Title: Rmet_2966 Response regulator containing an atypical phosphorylation pocket in Cupriavidus metallidurans

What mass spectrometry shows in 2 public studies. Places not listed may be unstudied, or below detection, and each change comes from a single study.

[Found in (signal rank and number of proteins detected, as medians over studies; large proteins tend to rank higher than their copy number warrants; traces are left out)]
cultured cells  no. 790 of 1900 (2 studies, 580 to 1000)

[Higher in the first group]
Cupriavidus metallidurans CH34 cells in mineral water | copper ions (2 days) vs untreated | 3.3× (n=3)
Cupriavidus metallidurans CH34 cells in mineral water | copper ions (3 days) vs untreated | 2.9× (n=3)
Cupriavidus metallidurans CH34 cells in mineral water | copper ions (4 days) vs untreated | 3.4× (n=3)